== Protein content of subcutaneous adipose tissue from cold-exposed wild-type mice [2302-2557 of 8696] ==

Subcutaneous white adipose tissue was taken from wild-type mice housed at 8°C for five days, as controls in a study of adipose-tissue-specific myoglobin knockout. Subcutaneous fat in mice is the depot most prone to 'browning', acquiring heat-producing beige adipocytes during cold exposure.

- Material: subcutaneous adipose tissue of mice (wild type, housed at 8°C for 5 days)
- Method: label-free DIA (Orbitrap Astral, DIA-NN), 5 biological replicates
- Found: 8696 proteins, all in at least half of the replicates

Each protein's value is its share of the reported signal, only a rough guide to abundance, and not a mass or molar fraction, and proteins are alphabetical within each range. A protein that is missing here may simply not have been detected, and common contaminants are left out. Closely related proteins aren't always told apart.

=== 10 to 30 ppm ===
- Acox3 – Peroxisomal acyl-coenzyme A oxidase 3
- Acsl5 – Long-chain-fatty-acid--CoA ligase 5
- Amdhd2 – N-acetylglucosamine-6-phosphate deacetylase
- Amy2a5 – Pancreatic alpha-amylase 2a5
- Amz2 – Archaemetzincin-2
- Ankfy1 – Rabankyrin-5
- Ankrd17 – Ankyrin repeat domain-containing protein 17
- Ap3s1 – AP-3 complex subunit sigma-1
- Api5 – Apoptosis inhibitor 5
- Arhgap25 – Rho GTPase-activating protein 25
- Arl2 – ADP-ribosylation factor-like protein 2
- Arpp19 – cAMP-regulated phosphoprotein 19
- Atp2b1 – Plasma membrane calcium-transporting ATPase 1
- Atp6v1g1 – V-type proton ATPase subunit G 1
- Atp9b – Probable phospholipid-transporting ATPase IIB
- Atxn2l – Ataxin-2-like protein
- B3glct – Beta-1,3-glucosyltransferase
- Bag3 – BAG family molecular chaperone regulator 3
- Bag6 – Large proline-rich protein BAG6
- Bcat1 – Branched-chain-amino-acid aminotransferase, cytosolic
- Bst2 – Bone marrow stromal antigen 2
- C6 – Complement component C6
- Cacybp – Calcyclin-binding protein
- Casp3 – Caspase-3
- Ccar2 – Cell cycle and apoptosis regulator protein 2
- Ccdc25 – Coiled-coil domain-containing protein 25
- Ccdc47 – PAT complex subunit CCDC47
- Cd209d – CD209 antigen-like protein D
- Cdc42ep1 – Cdc42 effector protein 1
- Celf1 – CUGBP Elav-like family member 1
- Chd4 – Chromodomain-helicase-DNA-binding protein 4
- Chmp1a – Charged multivesicular body protein 1a
- Clta – Clathrin light chain A
- Cnn1 – Calponin-1
- Cnrip1 – CB1 cannabinoid receptor-interacting protein 1
- Cog5 – Conserved oligomeric Golgi complex subunit 5
- Commd2 – COMM domain-containing protein 2
- Coq3 – Ubiquinone biosynthesis O-methyltransferase, mitochondrial
- Coro2a – Coronin-2A
- Cpn1 – Carboxypeptidase N catalytic chain
- Csf1r – Macrophage colony-stimulating factor 1 receptor
- Cst3 – Cystatin-C
- Ctsl – Procathepsin L
- Cyb5r1 – NADH-cytochrome b5 reductase 1
- Dab2ip – Disabled homolog 2-interacting protein
- Dap3 – Small ribosomal subunit protein mS29
- Dbnl – Drebrin-like protein
- Dcakd – Dephospho-CoA kinase domain-containing protein
- Ddah1 – N(G),N(G)-dimethylarginine dimethylaminohydrolase 1
- Decr2 – Peroxisomal 2,4-dienoyl-CoA reductase [(3E)-enoyl-CoA-producing]
- Deptor – DEP domain-containing mTOR-interacting protein
- Dhtkd1 – 2-oxoadipate dehydrogenase complex component E1
- Dhx57 – Putative ATP-dependent RNA helicase DHX57
- Diaph1 – Protein diaphanous homolog 1
- Dis3l2 – DIS3-like exonuclease 2
- Dnaja3 – DnaJ homolog subfamily A member 3, mitochondrial
- Dnajb6 – DnaJ homolog subfamily B member 6
- Dnajc19 – Mitochondrial import inner membrane translocase subunit TIM14
- Dock6 – Dedicator of cytokinesis protein 6
- Dpagt1 – UDP-N-acetylglucosamine--dolichyl-phosphate N-acetylglucosaminephosphotransferase
- Dtd2 – D-aminoacyl-tRNA deacylase 2
- Ecpas – Proteasome adapter and scaffold protein ECM29
- Eif2d – Eukaryotic translation initiation factor 2D
- Eif4b – Eukaryotic translation initiation factor 4B
- Eif5b – Eukaryotic translation initiation factor 5B
- Exoc2 – Exocyst complex component 2
- Exoc4 – Exocyst complex component 4
- Exoc8 – Exocyst complex component 8
- Farp1 – FERM, ARHGEF and pleckstrin domain-containing protein 1
- Fbln2 – Fibulin-2
- Fer – Tyrosine-protein kinase Fer
- Fkbp4 – Peptidyl-prolyl cis-trans isomerase FKBP4
- Fnbp1l – Formin-binding protein 1-like
- Fnta – Protein farnesyltransferase/geranylgeranyltransferase type-1 subunit alpha
- Folh1 – Glutamate carboxypeptidase 2
- G3bp2 – Ras GTPase-activating protein-binding protein 2
- Galnt2 – Polypeptide N-acetylgalactosaminyltransferase 2
- Gbp7 – Guanylate-binding protein 7
- Gga2 – ADP-ribosylation factor-binding protein GGA2
- Ggps1 – Geranylgeranyl pyrophosphate synthase
- Git2 – ARF GTPase-activating protein GIT2
- Glb1l2 – Beta-galactosidase-1-like protein 2
- Gmpr2 – GMP reductase 2
- Gnb4 – Guanine nucleotide-binding protein subunit beta-4
- Gns – N-acetylglucosamine-6-sulfatase
- Golga3 – Golgin subfamily A member 3
- Gpam – Glycerol-3-phosphate acyltransferase 1, mitochondrial
- Gpld1 – Phosphatidylinositol-glycan-specific phospholipase D
- Gripap1 – GRIP1-associated protein 1
- Gsk3b – Glycogen synthase kinase-3 beta
- Gucy1b1 – Guanylate cyclase soluble subunit beta-1
- Gusb – Beta-glucuronidase
- Hdac6 – Protein deacetylase HDAC6
- Herc4 – Probable E3 ubiquitin-protein ligase HERC4
- Hfe – Hereditary hemochromatosis protein homolog
- Hgd – Homogentisate 1,2-dioxygenase
- Hint3 – Adenosine 5'-monophosphoramidase HINT3
- Hmgn2 – Non-histone chromosomal protein HMG-17
- Hnrnpul1 – Heterogeneous nuclear ribonucleoprotein U-like protein 1
- Ier3ip1 – Immediate early response 3-interacting protein 1
- Iigp1 – Interferon-inducible GTPase 1
- Ilf3 – Interleukin enhancer-binding factor 3
- Ipo4 – Importin-4
- Isg15 – Ubiquitin-like protein ISG15
- Itga5 – Integrin alpha-5
- Itih3 – Inter-alpha-trypsin inhibitor heavy chain H3
- Kif1b – Kinesin-like protein KIF1B
- Kpna3 – Importin subunit alpha-4
- Lrrc47 – Leucine-rich repeat-containing protein 47
- Ltbp4 – Latent-transforming growth factor beta-binding protein 4
- Lypla2 – Acyl-protein thioesterase 2
- Lyplal1 – Lysophospholipase-like protein 1
- Lyrm4 – LYR motif-containing protein 4
- Macrod1 – ADP-ribose glycohydrolase MACROD1
- Man2a2 – Alpha-mannosidase 2x
- Map1b – Microtubule-associated protein 1B
- Mcur1 – Mitochondrial calcium uniporter regulator 1
- Me2 – NAD-dependent malic enzyme, mitochondrial
- Mecp2 – Methyl-CpG-binding protein 2
- Memo1 – Protein MEMO1
- Mfsd10 – Major facilitator superfamily domain-containing protein 10
- Mgmt – Methylated-DNA--protein-cysteine methyltransferase
- Mob4 – MOB-like protein phocein
- Mpp7 – MAGUK p55 subfamily member 7
- Mpv17 – Mitochondrial inner membrane protein Mpv17
- Mrc2 – C-type mannose receptor 2
- Mrps27 – Small ribosomal subunit protein mS27
- Mtmr6 – Phosphatidylinositol-3,5-bisphosphate 3-phosphatase MTMR6
- Mtor – Serine/threonine-protein kinase mTOR
- Mtx1 – Metaxin-1
- Naa50 – N-alpha-acetyltransferase 50
- Nae1 – NEDD8-activating enzyme E1 regulatory subunit
- Nat2 – Arylamine N-acetyltransferase 2
- Nat8l – N-acetylaspartate synthetase
- Nedd4l – E3 ubiquitin-protein ligase NEDD4-like
- Nek7 – Serine/threonine-protein kinase Nek7
- Ngly1 – Peptide-N(4)-(N-acetyl-beta-glucosaminyl)asparagine amidase
- Nipsnap3b – Protein NipSnap homolog 3B
- Nme3 – Nucleoside diphosphate kinase 3
- Nme7 – Nucleoside diphosphate kinase homolog 7
- Nmral1 – NmrA-like family domain-containing protein 1
- Npepl1 – Probable aminopeptidase NPEPL1
- Nploc4 – Nuclear protein localization protein 4 homolog
- Nsun6 – tRNA (cytosine(72)-C(5))-methyltransferase NSUN6
- Nub1 – NEDD8 ultimate buster 1
- Nudt2 – Bis(5'-nucleosyl)-tetraphosphatase [asymmetrical]
- Nxt2 – NTF2-related export protein 2
- P01843 – Ig lambda-1 chain C region
- P3h1 – Prolyl 3-hydroxylase 1
- Pacs1 – Phosphofurin acidic cluster sorting protein 1
- Pam16 – Mitochondrial import inner membrane translocase subunit TIM16
- Papln – Papilin
- Pck2 – Phosphoenolpyruvate carboxykinase [GTP], mitochondrial
- Pdap1 – 28 kDa heat- and acid-stable phosphoprotein
- Pex11b – Peroxisomal membrane protein 11B
- Pfkfb1 – 6-phosphofructo-2-kinase/fructose-2,6-bisphosphatase 1
- Pglyrp2 – N-acetylmuramoyl-L-alanine amidase
- Phldb1 – Pleckstrin homology-like domain family B member 1
- Phpt1 – 14 kDa phosphohistidine phosphatase
- Pigk – GPI-anchor transamidase
- Pik3ap1 – Phosphoinositide 3-kinase adapter protein 1
- Pik3r1 – Phosphatidylinositol 3-kinase regulatory subunit alpha
- Pin1 – Peptidyl-prolyl cis-trans isomerase NIMA-interacting 1
- Plbd1 – Phospholipase B-like 1
- Plekhf2 – Pleckstrin homology domain-containing family F member 2
- Pnpla8 – Calcium-independent phospholipase A2-gamma
- Ppcs – Phosphopantothenate--cysteine ligase
- Ppfibp1 – Liprin-beta-1
- Ppl – Periplakin
- Prkaa1 – 5'-AMP-activated protein kinase catalytic subunit alpha-1
- Psmb9 – Proteasome subunit beta type-9
- Psme3 – Proteasome activator complex subunit 3
- Psmf1 – Proteasome inhibitor PI31 subunit
- Ptdss2 – Phosphatidylserine synthase 2
- Ptgfrn – Prostaglandin F2 receptor negative regulator
- Ptk2 – Focal adhesion kinase 1
- Ptpmt1 – Phosphatidylglycerophosphatase and protein-tyrosine phosphatase 1
- Q8VE95 – UPF0598 protein C8orf82 homolog
- Rab3a – Ras-related protein Rab-3A
- Rabac1 – Prenylated Rab acceptor protein 1
- Rabgap1 – Rab GTPase-activating protein 1
- Rap2b – Ras-related protein Rap-2b
- Rcc1 – Regulator of chromosome condensation
- Rdh14 – Retinol dehydrogenase 14
- Retnlg – Resistin-like gamma
- Rhob – Rho-related GTP-binding protein RhoB
- Rigi – Antiviral innate immune response receptor RIG-I
- Rnf126 – E3 ubiquitin-protein ligase RNF126
- Rock1 – Rho-associated protein kinase 1
- Rpl32 – Large ribosomal subunit protein eL32
- Rpl36 – Large ribosomal subunit protein eL36
- Rpl36a – Large ribosomal subunit protein eL42
- Rps28 – Small ribosomal subunit protein eS28
- Rtn4ip1 – NAD(P)H oxidoreductase RTN4IP1, mitochondrial
- S100a13 – Protein S100-A13
- Sarnp – SAP domain-containing ribonucleoprotein
- Scarb1 – Scavenger receptor class B member 1
- Scly – Selenocysteine lyase
- Scpep1 – Retinoid-inducible serine carboxypeptidase
- Sephs2 – Selenide, water dikinase 2
- Septin5 – Septin-5
- Serpina6 – Corticosteroid-binding globulin
- Sfxn5 – Sideroflexin-5
- Sh3pxd2a – SH3 and PX domain-containing protein 2A
- Sh3pxd2b – SH3 and PX domain-containing protein 2B
- Shmt2 – Serine hydroxymethyltransferase, mitochondrial
- Skic3 – Superkiller complex protein 3
- Skt – Sickle tail protein
- Slc25a12 – Electrogenic aspartate/glutamate antiporter SLC25A12, mitochondrial
- Slc25a19 – Mitochondrial thiamine pyrophosphate carrier
- Slc25a51 – Mitochondrial nicotinamide adenine dinucleotide transporter SLC25A51
- Smarcd2 – SWI/SNF-related matrix-associated actin-dependent regulator of chromatin subfamily D member 2
- Smc3 – Structural maintenance of chromosomes protein 3
- Snrpa1 – U2 small nuclear ribonucleoprotein A'
- Snx27 – Sorting nexin-27
- Snx4 – Sorting nexin-4
- Spta1 – Spectrin alpha chain, erythrocytic 1
- Srprb – Signal recognition particle receptor subunit beta
- Srrt – Serrate RNA effector molecule homolog
- Stk39 – STE20/SPS1-related proline-alanine-rich protein kinase
- Strn4 – Striatin-4
- Sub1 – Activated RNA polymerase II transcriptional coactivator p15
- Sult1e1 – Sulfotransferase 1E1
- Sumo1 – Small ubiquitin-related modifier 1
- Sun2 – SUN domain-containing protein 2
- Susd2 – Sushi domain-containing protein 2
- Tbc1d15 – TBC1 domain family member 15
- Tbc1d25 – TBC1 domain family member 25
- Tcerg1 – Transcription elongation regulator 1
- Tenm4 – Teneurin-4
- Thrsp – Thyroid hormone-inducible hepatic protein
- Tjp2 – Tight junction protein 2
- Tmem115 – Transmembrane protein 115
- Tmem126a – Transmembrane protein 126A
- Tmem30a – Cell cycle control protein 50A
- Tmf1 – TATA element modulatory factor
- Tmx2 – Thioredoxin-related transmembrane protein 2
- Tnfaip8 – Tumor necrosis factor alpha-induced protein 8
- Tomm22 – Mitochondrial import receptor subunit TOM22 homolog
- Tomm34 – Mitochondrial import receptor subunit TOM34
- Trim25 – E3 ubiquitin/ISG15 ligase TRIM25
- Tsfm – Elongation factor Ts, mitochondrial
- Ubtf – Nucleolar transcription factor 1
- Ubxn4 – UBX domain-containing protein 4
- Umps – Uridine 5'-monophosphate synthase
- Vma21 – Vacuolar ATPase assembly integral membrane protein Vma21
- Vps33a – Vacuolar protein sorting-associated protein 33A
- Vps41 – Vacuolar protein sorting-associated protein 41 homolog
- Wdr11 – WD repeat-containing protein 11
- Wnk1 – Serine/threonine-protein kinase WNK1
- Xpnpep3 – Xaa-Pro aminopeptidase 3
- Xrcc5 – X-ray repair cross-complementing protein 5
- Xrn1 – 5'-3' exoribonuclease 1
- Yy1 – Transcriptional repressor protein YY1
- Zfr – Zinc finger RNA-binding protein
- Zmpste24 – CAAX prenyl protease 1 homolog